# Proteins captured with GFP-tagged WDR34 Q158* truncation versus full-length WDR34 in human hTERT-RPE1 WDR34-knockout cells

WDR34 (DYNC2I2) is a dynein-2 intermediate chain whose C-terminal WD-repeat propeller binds the dynein-2 heavy chain, while its N-terminal region binds light chains. The patient-derived Q158* nonsense variant keeps only the N-terminal part. WDR34-knockout hTERT-RPE1 cells stably expressing GFP-tagged Q158* or GFP-tagged full-length WDR34 were serum-starved, crosslinked with DSP and subjected to GFP-Trap pull-down. The captured proteins were compared by tandem mass tags.

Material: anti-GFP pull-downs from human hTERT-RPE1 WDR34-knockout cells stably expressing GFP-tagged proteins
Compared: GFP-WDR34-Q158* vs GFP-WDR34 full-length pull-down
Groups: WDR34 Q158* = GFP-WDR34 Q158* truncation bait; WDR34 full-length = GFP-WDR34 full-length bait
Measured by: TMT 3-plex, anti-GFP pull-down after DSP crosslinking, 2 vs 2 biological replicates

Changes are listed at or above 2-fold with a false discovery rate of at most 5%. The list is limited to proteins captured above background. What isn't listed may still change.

Of 2798 proteins tested, 2 were higher and 52 lower in “WDR34 Q158*” than in “WDR34 full-length”.

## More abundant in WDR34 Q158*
Gene,Description,Fold change,Consistent replicates,q
EFHD2,"EF-hand domain family, member D2, isoform CRA_a",3.8×,2/2,0.01
IL1RN,Interleukin-1 receptor antagonist protein,2.9×,2/2,0.02

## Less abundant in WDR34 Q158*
Id,Description,Fold change,Consistent replicates,q
DYNC2I2,Cytoplasmic dynein 2 intermediate chain 2,9×,2/2,0.01
HSP90AB1,"Heat shock protein 90kDa alpha (Cytosolic), class B member 1, isoform CRA_a",6.9×,2/2,0.006
A8K690,"cDNA FLJ76863, highly similar to Homo sapiens stress-induced-phosphoprotein 1 (Hsp70/Hsp90-organizing protein) (STIP1), mRNA",6.4×,2/2,0.006
NUDC,Nuclear migration protein nudC,6.1×,2/2,0.006
FKBP4,Peptidyl-prolyl cis-trans isomerase FKBP4,5.8×,2/2,0.006
DNAJA1,DnaJ homolog subfamily A member 1,5.5×,2/2,0.009
ST13,Hsc70-interacting protein,5.4×,2/2,0.006
DNAJA2,DnaJ homolog subfamily A member 2,4.7×,2/2,0.009
HSPA8,Heat shock cognate 71 kDa protein,4.7×,2/2,0.04
GET4,Golgi to ER traffic protein 4 homolog,4.2×,2/2,0.01
AIP,Peptidylprolyl isomerase,4.1×,2/2,0.006
Q13649,"Threonine, tyrosine phosphatase",4×,2/2,0.01
KIFBP,KIF-binding protein,3.8×,2/2,0.02
CDC37,Hsp90 co-chaperone Cdc37,3.8×,2/2,0.007
SLFN12,Ribonuclease SLFN12,3.6×,2/2,0.02
HSPA1B,Heat shock 70 kDa protein 1B,3.6×,2/2,0.01
DYNC2LI1,Cytoplasmic dynein 2 light intermediate chain 1,3.5×,2/2,0.01
BAG6,BCL2-associated athanogene 6,3.4×,2/2,0.01
DERA,Deoxyribose-phosphate aldolase,3.3×,2/2,0.01
ANKMY2,"Ankyrin repeat and MYND domain containing 2, isoform CRA_b",3.3×,2/2,0.01
NOL11,Nucleolar protein 11,3.3×,2/2,0.03
URI1,Unconventional prefoldin RPB5 interactor 1,3.2×,2/2,0.02
VBP1,"von Hippel-Lindau binding protein 1, isoform CRA_b",3.1×,2/2,0.01
A8K5T7,"cDNA FLJ75365, highly similar to Homo sapiens SUGT1B (SUGT1) mRNA",3.1×,2/2,0.02
DNAJB1,DnaJ homolog subfamily B member 1,3.1×,2/2,0.01
PFDN5,Prefoldin subunit 5,3.1×,2/2,0.01
RPAP3,RNA polymerase II-associated protein 3,2.9×,2/2,0.01
ALDH16A1,Aldehyde dehydrogenase family 16 member A1,2.9×,2/2,0.02
Q6ZP88,"cDNA FLJ26258 fis, clone DMC05073",2.8×,2/2,0.03
HSPA4,Heat shock 70 kDa protein 4,2.8×,2/2,0.01
DNCL1,Dynein light chain,2.7×,2/2,0.04
DNAJB6,DnaJ homolog subfamily B member 6,2.7×,2/2,0.02
RUVBL1,RuvB-like helicase,2.6×,2/2,0.01
PFDN6,Prefoldin subunit 6,2.6×,2/2,0.01
ARHGEF28,ARHGEF28,2.6×,2/2,0.02
TSC22D1,TSC22 domain family protein 1,2.6×,2/2,0.03
FKBP5,Peptidyl-prolyl cis-trans isomerase FKBP5,2.6×,2/2,0.02
CACYBP,Calcyclin-binding protein,2.6×,2/2,0.01
PFDN2,Prefoldin subunit 2,2.6×,2/2,0.02
RBMS2,"RNA-binding motif, single-stranded-interacting protein 2",2.5×,2/2,0.02
FLJ20643,Uncharacterized protein,2.5×,2/2,0.03
SQSTM1,Sequestosome-1,2.5×,2/2,0.03
RUVBL2,RuvB-like 2,2.4×,2/2,0.03
STUB1,E3 ubiquitin-protein ligase CHIP,2.4×,2/2,0.03
CEP97,Centrosomal protein of 97 kDa,2.3×,2/2,0.02
CCT8,T-complex protein 1 subunit theta,2.3×,2/2,0.02
MAGED1,"Melanoma antigen family D, 1, isoform CRA_a",2.2×,2/2,0.02
DNAJC7,DnaJ homolog subfamily C member 7,2.2×,2/2,0.03
CCT6A,"Chaperonin containing TCP1, subunit 6A (Zeta 1), isoform CRA_a",2.2×,2/2,0.02
E5KN59,Peptidyl-prolyl cis-trans isomerase D,2.2×,2/2,0.03
E5KT65,DNA-directed RNA polymerase II subunit E,2.1×,2/2,0.04
TRMT10C,tRNA methyltransferase 10 homolog C,2.1×,2/2,0.05

DYNC2I2 itself reads lower with the truncation, partly because the truncated bait lacks most of the protein's sequence and therefore many of its peptides. A large group of HSP90/HSP70 chaperones, co-chaperones and prefoldin-like proteins (HSP90AB1, HSPA8, FKBP4, CDC37, URI1, PFDN2, PFDN5, RUVBL1, RPAP3) is captured far less by the truncation, which suggests they engage the C-terminal propeller. The light intermediate chain DYNC2LI1 is also lower, consistent with loss of the heavy-chain-binding domain.